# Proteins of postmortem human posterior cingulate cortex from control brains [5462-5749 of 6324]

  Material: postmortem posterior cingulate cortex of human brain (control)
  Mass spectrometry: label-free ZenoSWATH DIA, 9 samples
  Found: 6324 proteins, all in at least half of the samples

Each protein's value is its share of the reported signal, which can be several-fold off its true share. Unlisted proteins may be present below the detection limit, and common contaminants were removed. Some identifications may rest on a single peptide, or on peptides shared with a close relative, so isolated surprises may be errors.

Rank	Symbol	Protein id	Amount (ppm)	Found in
5462	IFT122	Q9HBG6	6.5	9/9
5463	ZNF598	Q86UK7	6.5	9/9
5464	HMBS	P08397	6.5	9/9
5465	TMEFF2	Q9UIK5	6.5	9/9
5466	NOL3	O60936	6.5	9/9
5467	ATP12A	P54707	6.5	7/9
5468	CNTN6	Q9UQ52	6.5	8/9
5469	CD99	P14209	6.5	8/9
5470	STK4	Q13043	6.5	9/9
5471	PCBP4	P57723	6.5	9/9
5472	MSH6	P52701	6.5	9/9
5473	HAAO	P46952	6.5	8/9
5474	SNX13	Q9Y5W8	6.5	9/9
5475	LAMC3	Q9Y6N6	6.5	8/9
5476	MTFP1	Q9UDX5	6.5	9/9
5477	IGKV2D-24/IGKV2-24	A0A075B6R9	6.5	7/9
5478	NFIA	Q12857	6.5	9/9
5479	ADAM15	Q13444	6.5	9/9
5480	LHFPL4	Q7Z7J7	6.4	7/9
5481	GAB1	Q13480	6.4	7/9
5482	ALDH1A3	P47895	6.4	9/9
5483	SLC39A12	Q504Y0	6.4	9/9
5484	RBM5	P52756	6.4	9/9
5485	MAPK8IP1	Q9UQF2	6.4	9/9
5486	ELOVL5	Q9NYP7	6.4	8/9
5487	GSTM4	Q03013	6.4	9/9
5488	ARHGEF1	Q92888	6.4	9/9
5489	SLC6A15	Q9H2J7	6.4	9/9
5490	ZNRD2	O60232	6.4	9/9
5491	COL5A3	P25940	6.4	8/9
5492	FPGT	O14772	6.4	9/9
5493	THOC2	Q8NI27	6.4	9/9
5494	UBE2G1	P62253	6.4	9/9
5495	IL18	Q14116	6.4	8/9
5496	KIF1B	O60333	6.3	9/9
5497	EMILIN2	Q9BXX0	6.3	7/9
5498	PRPF3	O43395	6.3	9/9
5499	NCKAP1L	P55160	6.3	7/9
5500	DOP1A	Q5JWR5	6.3	9/9
5501	PHLDA3	Q9Y5J5	6.3	9/9
5502	CREB1	P16220	6.3	9/9
5503	PLOD3	O60568	6.3	8/9
5504	AFM	P43652	6.3	7/9
5505	EEIG2	Q5T8I3	6.3	9/9
5506	PLA2G15	Q8NCC3	6.3	9/9
5507	NMNAT1	Q9HAN9	6.3	7/9
5508	PEG10	Q86TG7	6.3	9/9
5509	AFAP1L2	Q8N4X5	6.3	9/9
5510	PALM3	A6NDB9	6.3	9/9
5511	PALD1	Q9ULE6	6.3	9/9
5512	AEBP1	Q8IUX7	6.3	7/9
5513	BLTP3A	Q6BDS2	6.3	9/9
5514	PTER	Q96BW5	6.3	9/9
5515	YTHDF2	Q9Y5A9	6.3	9/9
5516	ANKRD27	Q96NW4	6.3	9/9
5517	PPIL4	Q8WUA2	6.3	9/9
5518	P2RY1	P47900	6.3	9/9
5519	RAPGEF6	Q8TEU7	6.2	6/9
5520	C5	P01031	6.2	9/9
5521	SORCS1	Q8WY21	6.2	8/9
5522	PNPLA7	Q6ZV29	6.2	9/9
5523	STK11IP	Q8N1F8	6.2	9/9
5524	RMDN2	Q96LZ7	6.2	9/9
5525	SLC5A3	P53794	6.2	9/9
5526	DUSP22	Q9NRW4	6.2	9/9
5527	SPTLC2	O15270	6.2	9/9
5528	IGHA2	P01877	6.2	5/9
5529	GTPBP3	Q969Y2	6.2	9/9
5530	CMTR1	Q8N1G2	6.2	9/9
5531	JPH4	Q96JJ6	6.2	8/9
5532	LIMS3/LIMS4	P0CW19	6.2	9/9
5533	ANGPTL4	Q9BY76	6.2	9/9
5534	SGSM2	O43147	6.1	9/9
5535	RPP30	P78346	6.1	9/9
5536	CRABP2	P29373	6.1	8/9
5537	TSPYL1	Q9H0U9	6.1	6/9
5538	TMBIM6	P55061	6.1	9/9
5539	PDLIM3	Q53GG5	6.1	8/9
5540	G6PC3	Q9BUM1	6.1	8/9
5541	KCNA6	P17658	6.1	9/9
5542	KCNN3	Q9UGI6	6.1	9/9
5543	RNF7	Q9UBF6	6.1	6/9
5544	KCMF1	Q9P0J7	6.1	9/9
5545	FAM50A	Q14320	6.1	9/9
5546	TSPAN14	Q8NG11	6.1	9/9
5547	LLGL2	Q6P1M3	6.1	8/9
5548	ACVR1B	P36896	6.1	9/9
5549	SGCE	O43556	6.1	9/9
5550	TMPPE	Q6ZT21	6.1	8/9
5551	NAA10	P41227	6.1	9/9
5552	FBP2	O00757	6.1	6/9
5553	EHHADH	Q08426	6.1	9/9
5554	DENND5B	Q6ZUT9	6.1	9/9
5555	NUDT8	Q8WV74	6.1	9/9
5556	FBXO42	Q6P3S6	6.1	9/9
5557	PLPPR2	Q96GM1	6.1	9/9
5558	SIDT2	Q8NBJ9	6.1	9/9
5559	DTNB	O60941	6.1	9/9
5560	FHL3	Q13643	6.1	9/9
5561	ZC3H7A	Q8IWR0	6	9/9
5562	SGPL1	O95470	6	9/9
5563	ABHD13	Q7L211	6	9/9
5564	SNX19	Q92543	6	9/9
5565	CENPE	Q02224	6	5/9
5566	AKAP9	Q99996	6	9/9
5567	PKN2	Q16513	6	8/9
5568	NFKB1	P19838	6	9/9
5569	CNNM4	Q6P4Q7	6	9/9
5570	HTATSF1	O43719	6	9/9
5571	UGT8	Q16880	6	7/9
5572	RAC2	P15153	6	9/9
5573	MAGT1	Q9H0U3	6	8/9
5574	YIPF5	Q969M3	6	9/9
5575	OTULINL	Q9NUU6	6	6/9
5576	PROS1	P07225	6	5/9
5577	PFDN6	O15212	6	7/9
5578	GPRASP2	Q96D09	6	8/9
5579	NR2C2AP	Q86WQ0	6	9/9
5580	TES	Q9UGI8	6	6/9
5581	ARPIN	Q7Z6K5	5.9	8/9
5582	ACAD11	Q709F0	5.9	7/9
5583	MMRN2	Q9H8L6	5.9	9/9
5584	DENND5A	Q6IQ26	5.9	9/9
5585	AFTPH	Q6ULP2	5.9	9/9
5586	KCNIP2	Q9NS61	5.9	8/9
5587	NACC1	Q96RE7	5.9	9/9
5588	FBLN5	Q9UBX5	5.9	8/9
5589	NETO1	Q8TDF5	5.9	9/9
5590	ARC	Q7LC44	5.9	9/9
5591	TTBK2	Q6IQ55	5.9	8/9
5592	XK	P51811	5.9	8/9
5593	SEMA4F	O95754	5.9	8/9
5594	RFC4	P35249	5.9	7/9
5595	CSMD1	Q96PZ7	5.9	9/9
5596	PRSS23	O95084	5.9	6/9
5597	MRPL23	Q16540	5.9	9/9
5598	APBB1IP	Q7Z5R6	5.9	9/9
5599	RCN2	Q14257	5.9	9/9
5600	SNX8	Q9Y5X2	5.9	9/9
5601	DHX57	Q6P158	5.9	8/9
5602	SLITRK2	Q9H156	5.9	8/9
5603	HDGFL2	Q7Z4V5	5.8	9/9
5604	VARS2	Q5ST30	5.8	9/9
5605	QTRT2	Q9H974	5.8	9/9
5606	PI16	Q6UXB8	5.8	8/9
5607	RNASE1	P07998	5.8	8/9
5608	FBXL2	Q9UKC9	5.8	7/9
5609	RPAP3	Q9H6T3	5.8	9/9
5610	LUC7L3	O95232	5.8	9/9
5611	PLA2G4C	Q9UP65	5.8	7/9
5612	EIF2AK4	Q9P2K8	5.8	9/9
5613	DEFA1/DEFA3	P59665	5.8	5/9
5614	MON1A	Q86VX9	5.8	9/9
5615	FAM234A	Q9H0X4	5.8	9/9
5616	ARNT2	Q9HBZ2	5.8	9/9
5617	NFAT5	O94916	5.8	9/9
5618	ALKBH5	Q6P6C2	5.8	9/9
5619	IGHV2-70D	A0A0C4DH43	5.8	6/9
5620	DGAT1	O75907	5.8	9/9
5621	RAD54L2	Q9Y4B4	5.8	8/9
5622	CNN2	Q99439	5.8	9/9
5623	ARHGAP33	O14559	5.8	9/9
5624	IVNS1ABP	Q9Y6Y0	5.8	7/9
5625	GLUD2	P49448	5.8	6/9
5626	CDC37L1	Q7L3B6	5.8	9/9
5627	MSH2	P43246	5.8	9/9
5628	APOA2	P02652	5.8	8/9
5629	ARHGEF37	A1IGU5	5.7	9/9
5630	SAMD4B	Q5PRF9	5.7	9/9
5631	TRAF6	Q9Y4K3	5.7	9/9
5632	MTFMT	Q96DP5	5.7	8/9
5633	CARD19	Q96LW7	5.7	8/9
5634	SLC9B2	Q86UD5	5.7	8/9
5635	GDPD5	Q8WTR4	5.7	9/9
5636	FAR1	Q8WVX9	5.7	9/9
5637	WASHC3	Q9Y3C0	5.7	8/9
5638	PTP4A3	O75365	5.7	8/9
5639	MAP2K5	Q13163	5.7	8/9
5640	KLHL3	Q9UH77	5.7	8/9
5641	TRADD	Q15628	5.7	7/9
5642	SNX14	Q9Y5W7	5.7	9/9
5643	ENTPD6	O75354	5.7	8/9
5644	RASA4B	C9J798	5.7	8/9
5645	TOP3B	O95985	5.7	9/9
5646	BTBD17	A6NE02	5.7	9/9
5647	PEX16	Q9Y5Y5	5.7	9/9
5648	TMEM185B	Q9H7F4	5.7	6/9
5649	TXNDC12	O95881	5.6	9/9
5650	ENPP2	Q13822	5.6	9/9
5651	SIN3A	Q96ST3	5.6	9/9
5652	MTRF1L	Q9UGC7	5.6	9/9
5653	VSIG4	Q9Y279	5.6	7/9
5654	PLTP	P55058	5.6	8/9
5655	PLEKHA7	Q6IQ23	5.6	9/9
5656	TMEM145	Q8NBT3	5.6	9/9
5657	SLIT1	O75093	5.6	9/9
5658	ACOX2	Q99424	5.6	9/9
5659	RSPRY1	Q96DX4	5.6	6/9
5660	FLRT3	Q9NZU0	5.6	9/9
5661	EEIG1	Q5T9C2	5.6	8/9
5662	SLC35B2	Q8TB61	5.6	9/9
5663	GJC2	Q5T442	5.6	7/9
5664	YTHDF1	Q9BYJ9	5.5	9/9
5665	MRPL16	Q9NX20	5.5	9/9
5666	NUP188	Q5SRE5	5.5	9/9
5667	PARD6A	Q9NPB6	5.5	9/9
5668	PAPSS2	O95340	5.5	7/9
5669	PID1	Q7Z2X4	5.5	7/9
5670	SMG6	Q86US8	5.5	8/9
5671	FCHO2	Q0JRZ9	5.5	9/9
5672	PPP1R3D	O95685	5.5	9/9
5673	PIK3R2	O00459	5.5	9/9
5674	FEZ1	Q99689	5.5	9/9
5675	BCCIP	Q9P287	5.5	9/9
5676	EFNA3	P52797	5.5	9/9
5677	WDR6	Q9NNW5	5.4	9/9
5678	CDH8	P55286	5.4	8/9
5679	FKBP9	O95302	5.4	9/9
5680	GFRA1	P56159	5.4	7/9
5681	TMEM68	Q96MH6	5.4	9/9
5682	GOLIM4	O00461	5.4	8/9
5683	AATK	Q6ZMQ8	5.4	9/9
5684	CDKN2AIP	Q9NXV6	5.4	9/9
5685	NECTIN3	Q9NQS3	5.4	8/9
5686	TMUB2	Q71RG4	5.4	9/9
5687	MRC1	P22897	5.4	7/9
5688	INPP5D	Q92835	5.4	8/9
5689	DOHH	Q9BU89	5.4	9/9
5690	SLC67A1	Q96BI1	5.4	7/9
5691	PLA2G4A	P47712	5.3	7/9
5692	GALK2	Q01415	5.3	8/9
5693	TXNDC15	Q96J42	5.3	9/9
5694	GSG1L	Q6UXU4	5.3	7/9
5695	PTPRU	Q92729	5.3	9/9
5696	RICTOR	Q6R327	5.3	9/9
5697	TSPAN9	O75954	5.3	9/9
5698	CEMIP2	Q9UHN6	5.3	9/9
5699	STAT2	P52630	5.3	9/9
5700	TLE4	Q04727	5.3	9/9
5701	GLRX5	Q86SX6	5.3	9/9
5702	PLEKHF1	Q96S99	5.3	7/9
5703	WFIKKN2	Q8TEU8	5.3	8/9
5704	PTK7	Q13308	5.3	9/9
5705	IRF9	Q00978	5.3	8/9
5706	PTX3	P26022	5.3	5/9
5707	CHCHD4	Q8N4Q1	5.3	9/9
5708	GUSB	P08236	5.3	9/9
5709	THUMPD3	Q9BV44	5.2	8/9
5710	GPC6	Q9Y625	5.2	9/9
5711	KATNIP	O60303	5.2	6/9
5712	SMARCD3	Q6STE5	5.2	8/9
5713	SPARC	P09486	5.2	7/9
5714	IPO13	O94829	5.2	9/9
5715	KCNQ5	Q9NR82	5.2	9/9
5716	SCAF4	O95104	5.2	9/9
5717	RAF1	P04049	5.2	8/9
5718	FUNDC1	Q8IVP5	5.2	9/9
5719	CLDN12	P56749	5.2	6/9
5720	WWP2	O00308	5.2	9/9
5721	CWF19L1	Q69YN2	5.2	8/9
5722	SLC45A1	Q9Y2W3	5.2	9/9
5723	MFSD10	Q14728	5.2	9/9
5724	ALG12	Q9BV10	5.2	8/9
5725	RASIP1	Q5U651	5.2	8/9
5726	DUSP26	Q9BV47	5.2	6/9
5727	NYAP1	Q6ZVC0	5.2	9/9
5728	KLHL11	Q9NVR0	5.2	9/9
5729	CDK4	P11802	5.2	7/9
5730	SELENOS	Q9BQE4	5.2	8/9
5731	ELFN1	P0C7U0	5.1	9/9
5732	TOR1B	O14657	5.1	9/9
5733	TMED1	Q13445	5.1	9/9
5734	PRKCZ	Q05513	5.1	9/9
5735	SCPEP1	Q9HB40	5.1	9/9
5736	NUDCD2	Q8WVJ2	5.1	8/9
5737	KIT	P10721	5.1	9/9
5738	OTUD7A	Q8TE49	5.1	9/9
5739	PNN	Q9H307	5.1	7/9
5740	PVR	P15151	5.1	9/9
5741	NUB1	Q9Y5A7	5.1	9/9
5742	RIPK2	O43353	5.1	6/9
5743	CD2BP2	O95400	5.1	9/9
5744	PLXNA3	P51805	5.1	9/9
5745	IGSF3	O75054	5.1	9/9
5746	NIBAN1	Q9BZQ8	5.1	6/9
5747	COLGALT1	Q8NBJ5	5.1	9/9
5748	CHERP	Q8IWX8	5.1	9/9
5749	TAF15	Q92804	5.1	5/9